== ABC-type glutathione-S-conjugate transporter (mrp-1), Caenorhabditis elegans [Q3S1M2] ==

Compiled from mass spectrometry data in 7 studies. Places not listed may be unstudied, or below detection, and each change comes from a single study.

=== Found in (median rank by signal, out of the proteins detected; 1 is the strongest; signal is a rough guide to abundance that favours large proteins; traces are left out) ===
• whole body; #1200 of 4900 (2 studies, 160 to 2300)
• young adult; #2800 of 5200 (2 studies, 2100 to 3500)
• whole animal; #3000 of 6000 (1 study)

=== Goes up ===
• day 6 vs day 0, wild type — insoluble protein aggregates from Caenorhabditis elegans — 1.7× (n=3)

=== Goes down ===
• day 5 vs day 1 of adulthood, wild type — whole adult C. elegans worms — 1.6× (n=4)
• day 15 vs day 1 of adulthood, wild type — whole adult C. elegans worms — quantified only in WT day 1 (n=4)
• tif-1A RNAi vs control RNAi at adult day 12 — whole adult Caenorhabditis elegans worms fed E. coli HT115 — 2.1× (n=5)
• adult day 12 vs adult day 2, both control RNAi — whole adult Caenorhabditis elegans worms fed E. coli HT115 — 1.8× (n=5)

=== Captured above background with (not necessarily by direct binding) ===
• SUTU-7::TurboID pull-down vs SEC-61.B TurboID control — streptavidin pull-downs of biotinylated proteins from whole L4/young adult Caenorhabditis elegans MP3 strain — 8.7× (n=3)
• SUTU-7::TurboID pull-down in maco-1 mutant vs SEC-61.B TurboID control — streptavidin pull-downs of biotinylated proteins from whole L4/young adult Caenorhabditis elegans MP3 strain — 11× (n=3)